# HexCer 32:1;O2

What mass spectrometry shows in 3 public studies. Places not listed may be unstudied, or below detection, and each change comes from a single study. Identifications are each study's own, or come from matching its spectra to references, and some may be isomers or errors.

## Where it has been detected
- MIA PaCa-2 cells (Homo sapiens) — 1 study
- RCC4 cells (Homo sapiens) — 1 study
- optic tectum (Xenopus laevis) — 1 study